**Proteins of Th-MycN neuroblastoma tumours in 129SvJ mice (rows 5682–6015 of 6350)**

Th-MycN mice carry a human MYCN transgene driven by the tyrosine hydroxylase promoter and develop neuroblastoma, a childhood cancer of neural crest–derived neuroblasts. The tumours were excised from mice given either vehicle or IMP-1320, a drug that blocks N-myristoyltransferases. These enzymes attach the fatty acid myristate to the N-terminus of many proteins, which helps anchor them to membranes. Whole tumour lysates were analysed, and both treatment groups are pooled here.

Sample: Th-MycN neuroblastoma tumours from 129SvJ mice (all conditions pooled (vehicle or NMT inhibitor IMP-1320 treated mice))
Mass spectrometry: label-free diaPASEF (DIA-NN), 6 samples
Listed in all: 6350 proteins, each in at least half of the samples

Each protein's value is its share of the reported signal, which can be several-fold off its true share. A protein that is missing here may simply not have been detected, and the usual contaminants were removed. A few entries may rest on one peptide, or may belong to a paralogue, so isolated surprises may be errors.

Gene name,Description,Amount (ppm)
Slc12a9,Solute carrier family 12 member 9,5
Hdac4,Histone deacetylase 4,4.9
Slmap,Sarcolemmal membrane-associated protein,4.9
Ptpmt1,Phosphatidylglycerophosphatase and protein-tyrosine phosphatase 1,4.9
Tab2,TGF-beta-activated kinase 1 and MAP3K7-binding protein 2,4.9
Slc30a1,Proton-coupled zinc antiporter SLC30A1,4.9
Znf512,Zinc finger protein 512,4.9
Cep43,Centrosomal protein 43,4.9
Kmt2a,Histone-lysine N-methyltransferase 2A,4.9
Ccdc186,Coiled-coil domain-containing protein 186,4.9
Usf2,Upstream stimulatory factor 2,4.9
Hax1,HCLS1-associated protein X-1,4.9
Reep2,Receptor expression-enhancing protein 2,4.9
Armh3,Armadillo-like helical domain-containing protein 3,4.9
Ston1,Stonin-1,4.9
Dhx8,ATP-dependent RNA helicase DHX8,4.9
Mtfp1,Mitochondrial fission process protein 1,4.9
Glmn,Glomulin,4.9
Polr3h,DNA-directed RNA polymerase III subunit RPC8,4.9
Pole2,DNA polymerase epsilon subunit 2,4.9
Tysnd1,Peroxisomal leader peptide-processing protease,4.9
Phaf1,Phagosome assembly factor 1,4.8
Itga7,Integrin alpha-7,4.8
Elf2,ETS-related transcription factor Elf-2,4.8
Serpine2,Glia-derived nexin,4.8
Pnmt,Phenylethanolamine N-methyltransferase,4.8
Pilrb2/Pilra,Paired immunoglobulin-like type 2 receptor beta-2,4.8
Nos1,Nitric oxide synthase 1,4.8
Gng4,Guanine nucleotide-binding protein G(I)/G(S)/G(O) subunit gamma-4,4.8
Naf1,H/ACA ribonucleoprotein complex non-core subunit NAF1,4.8
Noc4l,Nucleolar complex protein 4 homolog,4.8
Dmwd,Dystrophia myotonica WD repeat-containing protein,4.8
Mb21d2,Nucleotidyltransferase MB21D2,4.8
Pgap1,GPI inositol-deacylase,4.8
Med17,Mediator of RNA polymerase II transcription subunit 17,4.8
Vamp8,Vesicle-associated membrane protein 8,4.8
Hcfc2,Host cell factor 2,4.7
P04945,Ig kappa chain V-VI region NQ2-6.1,4.7
Imp4,U3 small nucleolar ribonucleoprotein protein IMP4,4.7
Madd,MAP kinase-activating death domain protein,4.7
Arhgap32,Rho GTPase-activating protein 32,4.7
Anxa11,Annexin A11,4.7
Phc2,Polyhomeotic-like protein 2,4.7
Pwwp2a,PWWP domain-containing protein 2A,4.7
Pla1a,Phospholipase A1 member A,4.7
Pex11b,Peroxisomal membrane protein 11B,4.6
Recql,ATP-dependent DNA helicase Q1,4.6
Clcn5,H(+)/Cl(-) exchange transporter 5,4.6
Adarb2,Double-stranded RNA-specific editase B2,4.6
Hdac5,Histone deacetylase 5,4.6
Mllt3,Protein AF-9,4.6
Katnb1,Katanin p80 WD40 repeat-containing subunit B1,4.6
Phactr1,Phosphatase and actin regulator 1,4.6
Ncf4,Neutrophil cytosol factor 4,4.6
Srbd1,S1 RNA-binding domain-containing protein 1,4.6
Tubgcp3,Gamma-tubulin complex component 3,4.6
Nek3,Serine/threonine-protein kinase Nek3,4.6
Asap2,"Arf-GAP with SH3 domain, ANK repeat and PH domain-containing protein 2",4.6
Exoc4,Exocyst complex component 4,4.6
Clec7a,C-type lectin domain family 7 member A,4.6
Rcl1,RNA 3'-terminal phosphate cyclase-like protein,4.6
Mcl1,Induced myeloid leukemia cell differentiation protein Mcl-1 homolog,4.6
Cyth4,Cytohesin-4,4.6
Irgm1,Immunity-related GTPase family M protein 1,4.6
Cttnbp2,Cortactin-binding protein 2,4.6
Ripk2,Receptor-interacting serine/threonine-protein kinase 2,4.6
Fam221a,Protein FAM221A,4.6
Ints14,Integrator complex subunit 14,4.6
Ptpn13,Tyrosine-protein phosphatase non-receptor type 13,4.6
Vamp5,Vesicle-associated membrane protein 5,4.6
Rps6kb2,Ribosomal protein S6 kinase beta-2,4.5
Mcm10,Protein MCM10 homolog,4.5
Dcaf6,DDB1- and CUL4-associated factor 6,4.5
Nudt13,"NAD(P)H pyrophosphatase NUDT13, mitochondrial",4.5
Bicra,BRD4-interacting chromatin-remodeling complex-associated protein,4.5
Abcg1,ATP-binding cassette sub-family G member 1,4.5
Twsg1,Twisted gastrulation protein homolog 1,4.5
Ano6,Anoctamin-6,4.5
Eya1,Protein phosphatase EYA1,4.5
Rbm19,Probable RNA-binding protein 19,4.5
Abhd6,Monoacylglycerol lipase ABHD6,4.5
Tmem35a,Novel acetylcholine receptor chaperone,4.5
Git2,ARF GTPase-activating protein GIT2,4.5
Lmbrd1,Lysosomal cobalamin transport escort protein LMBD1,4.5
Fam171a2,Protein FAM171A2,4.5
Tspan15,Tetraspanin-15,4.4
Ccp110,Centriolar coiled-coil protein of 110 kDa,4.4
Ttyh3,Protein tweety homolog 3,4.4
Cdca8,Borealin,4.4
Itga9,Integrin alpha-9,4.4
Brd7,Bromodomain-containing protein 7,4.4
Ngly1,Peptide-N(4)-(N-acetyl-beta-glucosaminyl)asparagine amidase,4.4
Thada,tRNA (32-2'-O)-methyltransferase regulator THADA,4.4
Lag3,Lymphocyte activation gene 3 protein,4.4
H2ac21,Histone H2A type 2-B,4.4
Thap4,Peroxynitrite isomerase THAP4,4.4
Maip1,"m-AAA protease-interacting protein 1, mitochondrial",4.4
Atp1a2,Sodium/potassium-transporting ATPase subunit alpha-2,4.4
Gtse1,G2 and S phase-expressed protein 1,4.4
P18528,Ig heavy chain V region 6.96,4.4
Shroom3,Protein Shroom3,4.4
Ip6k1,Inositol hexakisphosphate kinase 1,4.4
Alox15,Polyunsaturated fatty acid lipoxygenase ALOX15,4.4
Exoc8,Exocyst complex component 8,4.3
Ufsp2,Ufm1-specific protease 2,4.3
Trim3,Tripartite motif-containing protein 3,4.3
P4htm,Transmembrane prolyl 4-hydroxylase,4.3
Nadsyn1,Glutamine-dependent NAD(+) synthetase,4.3
Aldh8a1,2-aminomuconic semialdehyde dehydrogenase,4.3
Zc3h8,Zinc finger CCCH domain-containing protein 8,4.3
Rpe,Ribulose-phosphate 3-epimerase,4.3
Nf2,Merlin,4.3
Vps18,Vacuolar protein sorting-associated protein 18 homolog,4.3
Smad5,Mothers against decapentaplegic homolog 5,4.3
Pcdh8,Protocadherin-8,4.3
Gabpb1,GA-binding protein subunit beta-1,4.3
Prkrip1,PRKR-interacting protein 1,4.3
Nop9,Nucleolar protein 9,4.3
Lpcat3,Lysophospholipid acyltransferase 5,4.3
Crabp1,Cellular retinoic acid-binding protein 1,4.3
Gnpat,Dihydroxyacetone phosphate acyltransferase,4.3
Jup,Junction plakoglobin,4.3
Aox3,Aldehyde oxidase 3,4.3
Aldh3b1,Aldehyde dehydrogenase family 3 member B1,4.3
Nlgn3/Nlgn4l/Nlgn2,Neuroligin-3,4.3
Nfya,Nuclear transcription factor Y subunit alpha,4.3
Sptlc1,Serine palmitoyltransferase 1,4.3
Scamp2,Secretory carrier-associated membrane protein 2,4.3
Dmgdh,"Dimethylglycine dehydrogenase, mitochondrial",4.3
Ttc39a,Tetratricopeptide repeat protein 39A,4.3
Hecw1,E3 ubiquitin-protein ligase HECW1,4.2
Cebpz,CCAAT/enhancer-binding protein zeta,4.2
Ppfibp1,Liprin-beta-1,4.2
Gpatch4,G patch domain-containing protein 4,4.2
Phf8,Histone lysine demethylase PHF8,4.2
Rogdi,Protein rogdi homolog,4.2
Lin9,Protein lin-9 homolog,4.2
Sirt4,"NAD-dependent protein lipoamidase sirtuin-4, mitochondrial",4.2
Cep76,Centrosomal protein of 76 kDa,4.2
Mios,GATOR2 complex protein MIOS,4.2
Pdf,"Peptide deformylase, mitochondrial",4.2
Bex4,Protein BEX4,4.2
Sin3b,Paired amphipathic helix protein Sin3b,4.2
Stk11,Serine/threonine-protein kinase STK11,4.2
Znf592,Zinc finger protein 592,4.2
Tle4,Transducin-like enhancer protein 4,4.2
Dcun1d2,DCN1-like protein 2,4.2
Fam168b,Myelin-associated neurite-outgrowth inhibitor,4.2
Mturn,Maturin,4.2
Hmg20b,SWI/SNF-related matrix-associated actin-dependent regulator of chromatin subfamily E member 1-related,4.1
Slc44a2,Choline transporter-like protein 2,4.1
Mcrs1,Microspherule protein 1,4.1
Nipbl,Nipped-B-like protein,4.1
Surf1,Surfeit locus protein 1,4.1
Tor1aip1,Torsin-1A-interacting protein 1,4.1
Cav2,Caveolin-2,4.1
Lipt1,"Lipoyl amidotransferase LIPT1, mitochondrial",4.1
Pgs1,"CDP-diacylglycerol--glycerol-3-phosphate 3-phosphatidyltransferase, mitochondrial",4.1
Fbxo10,F-box only protein 10,4
Lsm10,U7 snRNA-associated Sm-like protein LSm10,4
Sult4a1,Sulfotransferase 4A1,4
Qprt,Nicotinate-nucleotide pyrophosphorylase [carboxylating],4
Ipo11,Importin-11,4
Mta3,Metastasis-associated protein MTA3,4
Ptprg,Receptor-type tyrosine-protein phosphatase gamma,4
Emsy,BRCA2-interacting transcriptional repressor EMSY,4
Timm21,Mitochondrial import inner membrane translocase subunit Tim21,4
Ogg1,N-glycosylase/DNA lyase,4
Cd48,CD48 antigen,4
Lrrc8a,Volume-regulated anion channel subunit LRRC8A,4
Dhx40,Probable ATP-dependent RNA helicase DHX40,4
Camkk2,Calcium/calmodulin-dependent protein kinase kinase 2,3.9
Grpel2,"GrpE protein homolog 2, mitochondrial",3.9
Tmem30a,Cell cycle control protein 50A,3.9
Dcc,Netrin receptor DCC,3.9
Ferry3,FERRY endosomal RAB5 effector complex subunit 3,3.9
Afap1,Actin filament-associated protein 1,3.9
Dsn1,Kinetochore-associated protein DSN1 homolog,3.9
Tbrg1,Transforming growth factor beta regulator 1,3.9
Chtf8,Chromosome transmission fidelity protein 8 homolog,3.9
R3hcc1,R3H and coiled-coil domain-containing protein 1,3.9
Taok3,Serine/threonine-protein kinase TAO3,3.9
Nepro,Nucleolus and neural progenitor protein,3.9
Ergic3,Endoplasmic reticulum-Golgi intermediate compartment protein 3,3.9
Phkg1,"Phosphorylase b kinase gamma catalytic chain, skeletal muscle/heart isoform",3.9
Chd1,Chromodomain-helicase-DNA-binding protein 1,3.9
Rps6ka1,Ribosomal protein S6 kinase alpha-1,3.9
Numbl,Numb-like protein,3.9
Mapre3,Microtubule-associated protein RP/EB family member 3,3.9
Mphosph10,U3 small nucleolar ribonucleoprotein protein MPP10,3.9
Gtf2h3,General transcription factor IIH subunit 3,3.9
Tgfb3,Transforming growth factor beta-3 proprotein,3.9
Rps6ka5,Ribosomal protein S6 kinase alpha-5,3.9
Sh2d3c,SH2 domain-containing protein 3C,3.9
Elovl5,Very long chain fatty acid elongase 5,3.8
Kdelr2,ER lumen protein-retaining receptor 2,3.8
Pi4k2a,Phosphatidylinositol 4-kinase type 2-alpha,3.8
Pacsin3,Protein kinase C and casein kinase II substrate protein 3,3.8
Cdnf,Cerebral dopamine neurotrophic factor,3.8
Txnip,Thioredoxin-interacting protein,3.8
Spg7,Mitochondrial inner membrane m-AAA protease component paraplegin,3.8
Plekha1,Pleckstrin homology domain-containing family A member 1,3.8
Erlin1,Erlin-1,3.8
Fkbpl,FK506-binding protein-like,3.8
Pon2,Serum paraoxonase/arylesterase 2,3.8
Tex10,Testis-expressed protein 10,3.8
Itga2b,Integrin alpha-IIb,3.8
Ifitm3,Interferon-induced transmembrane protein 3,3.8
Ncf1,Neutrophil cytosol factor 1,3.8
Arhgap18,Rho GTPase-activating protein 18,3.8
Srr,Serine racemase,3.7
Znf106,Zinc finger protein 106,3.7
Tusc1,Tumor suppressor candidate gene 1 protein homolog,3.7
Dpep1,Dipeptidase 1,3.7
Nacc1,Nucleus accumbens-associated protein 1,3.7
Cry2,Cryptochrome-2,3.7
rp9,Retinitis pigmentosa 9 protein homolog,3.7
Tbp,TATA-box-binding protein,3.7
Rab11fip2,Rab11 family-interacting protein 2,3.7
Xaf1,XIAP-associated factor 1,3.7
Pde4dip,Myomegalin,3.7
Mms19,MMS19 nucleotide excision repair protein homolog,3.7
Ttc28,Tetratricopeptide repeat protein 28,3.7
Mmgt1,ER membrane protein complex subunit 5,3.7
Znf318,Zinc finger protein 318,3.7
Aagab,Alpha- and gamma-adaptin-binding protein p34,3.7
Osbpl10,Oxysterol-binding protein-related protein 10,3.7
Slc9a1,Sodium/hydrogen exchanger 1,3.6
Supv3l1,"ATP-dependent RNA helicase SUPV3L1, mitochondrial",3.6
Ssh2,Protein phosphatase Slingshot homolog 2,3.6
Nup188,Nucleoporin NUP188,3.6
Bet1,BET1 homolog,3.6
Cox20,"Cytochrome c oxidase assembly protein COX20, mitochondrial",3.6
Acsm1,"Acyl-coenzyme A synthetase ACSM1, mitochondrial",3.6
Ints6,Integrator complex subunit 6,3.6
Pick1,PRKCA-binding protein,3.6
Exoc7,Exocyst complex component 7,3.6
Tmem245,Transmembrane protein 245,3.6
Stx2,Syntaxin-2,3.6
Steap4,Metalloreductase STEAP4,3.6
Zmynd11,Zinc finger MYND domain-containing protein 11,3.6
Npat,Protein NPAT,3.6
Slc33a1,Acetyl-coenzyme A transporter 1,3.6
Spock2,Testican-2,3.6
Mup20,Major urinary protein 20,3.5
Asap1,"Arf-GAP with SH3 domain, ANK repeat and PH domain-containing protein 1",3.5
Lman2l,VIP36-like protein,3.5
Map3k20,Mitogen-activated protein kinase kinase kinase 20,3.5
Ablim1,Actin-binding LIM protein 1,3.5
Mlst8,Target of rapamycin complex subunit LST8,3.5
Aktip,AKT-interacting protein,3.5
Mapk1ip1l,MAPK-interacting and spindle-stabilizing protein-like,3.5
Yaf2,YY1-associated factor 2,3.5
Zkscan1,Zinc finger protein with KRAB and SCAN domains 1,3.5
Noc2l,Nucleolar complex protein 2 homolog,3.5
Ppp2r5a,Serine/threonine-protein phosphatase 2A 56 kDa regulatory subunit alpha isoform,3.5
Sync,Syncoilin,3.5
Slc25a24,Mitochondrial adenyl nucleotide antiporter SLC25A24,3.5
Abcg2,Broad substrate specificity ATP-binding cassette transporter ABCG2,3.5
Dock10,Dedicator of cytokinesis protein 10,3.5
S100a16,Protein S100-A16,3.5
Inpp5a,Inositol polyphosphate-5-phosphatase A,3.5
Ccdc167,Coiled-coil domain-containing protein 167,3.5
Adam17,Disintegrin and metalloproteinase domain-containing protein 17,3.5
Col6a5,Collagen alpha-5(VI) chain,3.5
Trpc4ap,Short transient receptor potential channel 4-associated protein,3.5
Zfp37,Zinc finger protein 37,3.5
Gca,Grancalcin,3.5
Phospho1,Phosphoethanolamine/phosphocholine phosphatase,3.5
Stk39,STE20/SPS1-related proline-alanine-rich protein kinase,3.5
Ercc3,General transcription and DNA repair factor IIH helicase/translocase subunit XPB,3.5
Pitpnm1,Membrane-associated phosphatidylinositol transfer protein 1,3.5
Fstl4,Follistatin-related protein 4,3.5
Ring1,E3 ubiquitin-protein ligase RING1,3.5
Trappc9,Trafficking protein particle complex subunit 9,3.5
Kdsr,3-ketodihydrosphingosine reductase,3.4
Rbm12b2,RNA-binding protein 12B-B,3.4
Ttc4,Tetratricopeptide repeat protein 4,3.4
Pi4ka,Phosphatidylinositol 4-kinase alpha,3.4
Stxbp5l,Syntaxin-binding protein 5-like,3.4
Cyb561,Transmembrane ascorbate-dependent reductase CYB561,3.4
Btbd9,BTB/POZ domain-containing protein 9,3.4
Slc1a5,Neutral amino acid transporter B(0),3.4
Hjurp,Holliday junction recognition protein,3.4
Znf768,Zinc finger protein 768,3.4
Sos1,Son of sevenless homolog 1,3.4
Fmo2,Dimethylaniline monooxygenase [N-oxide-forming] 2,3.4
Utp3,Something about silencing protein 10,3.4
Akap5,A-kinase anchor protein 5,3.4
Lrrc8c,Volume-regulated anion channel subunit LRRC8C,3.4
Vcpkmt,Protein N-lysine methyltransferase METTL21D,3.4
Phrf1,PHD and RING finger domain-containing protein 1,3.4
Dhx32,Putative pre-mRNA-splicing factor ATP-dependent RNA helicase DHX32,3.4
Orc1,Origin recognition complex subunit 1,3.4
Trrap,Transformation/transcription domain-associated protein,3.3
Rbp2,Retinol-binding protein 2,3.3
Aldh1a3,Retinaldehyde dehydrogenase 3,3.3
Cactin,Splicing factor Cactin,3.3
Usp36,Ubiquitin carboxyl-terminal hydrolase 36,3.3
Mgat5,"Alpha-1,6-mannosylglycoprotein 6-beta-N-acetylglucosaminyltransferase A",3.3
Tgoln1,Trans-Golgi network integral membrane protein 1,3.3
Clcn6,H(+)/Cl(-) exchange transporter 6,3.3
Josd2,Josephin-2,3.3
Kri1,Protein KRI1 homolog,3.3
Afg3l1,Mitochondrial inner membrane m-AAA protease component AFG3L1,3.3
Gucy1a1,Guanylate cyclase soluble subunit alpha-1,3.2
Trex1,Three-prime repair exonuclease 1,3.2
Incenp,Inner centromere protein,3.2
Ripk3,Receptor-interacting serine/threonine-protein kinase 3,3.2
Coro6,Coronin-6,3.2
Ppp2r5b,Serine/threonine-protein phosphatase 2A 56 kDa regulatory subunit beta isoform,3.2
Vwf,von Willebrand factor,3.2
Ecd,Protein ecdysoneless homolog,3.2
E2f4,Transcription factor E2F4,3.2
Znf503,Zinc finger protein 503,3.2
Mmp14,Matrix metalloproteinase-14,3.2
Arnt,Aryl hydrocarbon receptor nuclear translocator,3.2
Tubgcp4,Gamma-tubulin complex component 4,3.2
Rpf1,Ribosome production factor 1,3.2
Sdhaf1,"Succinate dehydrogenase assembly factor 1, mitochondrial",3.2
Nagpa,N-acetylglucosamine-1-phosphodiester alpha-N-acetylglucosaminidase,3.2
Gp1bb,Platelet glycoprotein Ib beta chain,3.2
Mageh1,Melanoma-associated antigen H1,3.2
Usp45,Ubiquitin carboxyl-terminal hydrolase 45,3.2
Dnaja4,DnaJ homolog subfamily A member 4,3.2
Mest,Mesoderm-specific transcript protein,3.2
Smarca1,SWI/SNF-related matrix-associated actin-dependent regulator of chromatin subfamily A member 1,3.1
Borcs6,BLOC-1-related complex subunit 6,3.1
Slc18a2,Synaptic vesicular amine transporter,3.1
Mad1l1,Mitotic spindle assembly checkpoint protein MAD1,3.1
Arrdc1,Arrestin domain-containing protein 1,3.1
Mplkip,M-phase-specific PLK1-interacting protein,3.1
Ddrgk1,DDRGK domain-containing protein 1,3.1
Myo6,Unconventional myosin-VI,3.1